# Calponin 3 (CNN3), Chlorocebus sabaeus

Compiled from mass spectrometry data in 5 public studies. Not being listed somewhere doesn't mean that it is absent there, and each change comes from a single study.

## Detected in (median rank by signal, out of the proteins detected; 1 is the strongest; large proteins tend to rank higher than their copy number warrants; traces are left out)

- COS-7 cells [#850 of 7900 (1 study)]
- Vero E6 cells (Chlorocebus sabaeus with Severe acute respiratory syndrome coronavirus 2) [#1600 of 4300 (4 studies, 380 to 3100)]
- Vero E6 cells [#3200 of 6100 (1 study)]